**Alg6 (Dolichyl pyrophosphate Man9GlcNAc2 alpha-1,3-glucosyltransferase) in Mus musculus [Q3TAE8]**

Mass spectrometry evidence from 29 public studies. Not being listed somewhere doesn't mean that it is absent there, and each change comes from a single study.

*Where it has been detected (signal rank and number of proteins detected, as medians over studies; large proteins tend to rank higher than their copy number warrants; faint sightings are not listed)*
- quadriceps muscle | rank 1800 of 4000 (1 study)
- microglia | rank 3400 of 8500 (2 studies, 2700 to 4100)
- MIN6 cells | rank 3500 of 8300 (1 study)
- B16-F10 cells | rank 3500 of 7400 (1 study)
- Paneth cells (Mus musculus with Salmonella enterica) | rank 3100 of 4600 (1 study)
- colon epithelium (Mus musculus with Citrobacter rodentium) | rank 3700 of 6300 (1 study)
- NIH-3T3 cells | rank 4000 of 6800 (1 study)
- brain endothelial cells | rank 4100 of 7200 (1 study)
- IMG microglial cells | rank 4600 of 8100 (1 study)
- spinal cord macrophages | rank 4800 of 8400 (1 study)
- retina | rank 4500 of 7300 (1 study)
- embryonic stem cells | rank 4800 of 7700 (2 studies, 4700 to 4900)
- pancreas | rank 4700 of 7400 (2 studies, 4000 to 5500)
- BV-2 cells | rank 5100 of 8100 (1 study)
- large intestine | rank 5000 of 7300 (1 study)
- liver | rank 5500 of 8600 (3 studies, 1700 to 5900)
- CD8+ T cells | rank 5200 of 7700 (1 study)
- colon | rank 6100 of 9400 (2 studies, 5900 to 6400)
- brain | rank 6600 of 11000 (1 study)

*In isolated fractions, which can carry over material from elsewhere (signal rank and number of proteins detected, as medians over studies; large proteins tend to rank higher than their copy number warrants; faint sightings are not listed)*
- B16-F10 cells, protein aggregates | rank 370 of 1400 (1 study)

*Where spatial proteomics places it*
- endoplasmic reticulum and golgi apparatus | E14TG2a cells

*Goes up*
- Usp30 knockout vs wild type, both restimulated with anti-CD3 for 4.5 h — in vitro activated cytotoxic T lymphocytes from mouse, maintained in IL-2 — 1.9-fold (n=4)

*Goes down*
- hepatocyte Tsc1 knockout with RagA GTP vs wild type — livers of adult female mice after 24 h fasting — 1.6-fold (n=4)
- Lrrc58 knockdown vs scramble shRNA — liver of adult male C57BL/6J mice — 1.4-fold (n=7)
- treated vs untreated — proximal colon of mice — 2-fold (n=8)

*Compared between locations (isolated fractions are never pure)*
- MoVes vs small EVs — extracellular vesicles from mouse 4T1 breast cancer cells — quantified only in MoVes (n=3)